Ppp1r12b (protein phosphatase 1 regulatory subunit 12B isoform X1), Cavia porcellus

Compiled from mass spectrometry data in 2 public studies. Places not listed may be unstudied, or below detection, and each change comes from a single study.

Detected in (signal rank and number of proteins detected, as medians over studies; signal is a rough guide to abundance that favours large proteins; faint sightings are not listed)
- choroid | #1700 of 6700 (1 study)
- sclera | #3100 of 6100 (1 study)

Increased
- aortic constriction plus isoproterenol heart failure vs sham control — left ventricle free wall of guinea pig hearts — 1.7× (n=4)

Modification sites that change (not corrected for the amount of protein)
- S29 phosphorylation (XP_023422903.1): aortic constriction plus isoproterenol heart failure vs sham control — left ventricle free wall of guinea pig hearts — 1.6× higher (n=4)
- S505 phosphorylation (XP_023422903.1): SB p38 inhibitor treatment vs no inhibitor, both in aortic constriction plus isoproterenol heart failure — left ventricle free wall of guinea pig hearts — 1.3× lower (n=4)
- S835 phosphorylation (XP_023422903.1): aortic constriction plus isoproterenol heart failure vs sham control — left ventricle free wall of guinea pig hearts — 1.7× lower (n=4)